Title: ETL1 Protein CHROMATIN REMODELING 19, Arabidopsis thaliana [Q9ZUL5]

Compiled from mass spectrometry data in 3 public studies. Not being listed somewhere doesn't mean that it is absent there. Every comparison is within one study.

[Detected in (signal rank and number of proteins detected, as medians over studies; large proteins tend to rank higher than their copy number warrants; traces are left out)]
• cultured cells; #1900 of 2800 (1 study)

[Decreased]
• 10 mM KNO3 vs 1 mM KNO3, in Col-0 wild type — roots of 11-day-old Arabidopsis thaliana seedlings — 1.8x (n=4)

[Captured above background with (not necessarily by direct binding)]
• CHR4 pull-down vs YFP alone — GFP-trap pull-downs from nuclei of Arabidopsis thaliana shoot tissue — 11x (n=3)